ispA, Farnesyl diphosphate synthase, Escherichia coli

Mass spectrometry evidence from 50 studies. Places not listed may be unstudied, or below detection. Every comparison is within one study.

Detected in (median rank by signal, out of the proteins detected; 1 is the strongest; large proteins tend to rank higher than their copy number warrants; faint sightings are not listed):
  biofilm; #970 of 2400 (1 study)
  cultured cells (Escherichia coli with Escherichia virus T7); #1000 of 2700 (1 study)
  cultured cells; #880 of 1900 (44 studies, middle half 780 to 1100)
  cultured cells (Escherichia coli with Piromyces finnis); #920 of 1600 (1 study)
  cultured cells (Escherichia coli with Escherichia phage hildybeyeler); #1200 of 2400 (1 study)

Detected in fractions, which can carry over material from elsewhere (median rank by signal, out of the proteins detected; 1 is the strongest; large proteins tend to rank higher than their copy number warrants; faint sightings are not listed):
  cultured cells, membrane vesicles; #410 of 1500 (1 study)
  cultured cells, membrane vesicles, gradient fraction 8; #480 of 2000 (1 study)
  cultured cells, soluble fraction; #600 of 2100 (1 study)

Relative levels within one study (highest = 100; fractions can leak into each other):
  fractions of cultured cells: membrane vesicles, gradient fraction 8 100, membrane vesicles 93, membrane vesicles, gradient fraction 11 76, membrane vesicles, gradient fraction 10 72, down to membrane vesicles, gradient fraction 5 46

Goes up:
  90 min outgrowth vs stationary phase (0 min) — Escherichia coli K-12 cells growing in LB — 2.5x (n=2)
  hfq deletion vs wild type — Escherichia coli K-12 MG1655 cells grown in Gutnick minimal medium and nitrogen-starved for 24 h — 1.3x (n=3)
  EPEC-1 infection (2 h) vs uninfected — human SNU-C5 colorectal cancer cells — 8.7x (n=2)
  EPEC-2 infection (2 h) vs uninfected — human SNU-C5 colorectal cancer cells — 7.3x (n=2)
  EPEC-1 TirAA infection (2 h) vs uninfected — human SNU-C5 colorectal cancer cells — 11x (n=2)

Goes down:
  valine added vs no addition, editing-deficient IleRS with clpB deletion — Escherichia coli K-12 cells — 1.6x (n=4)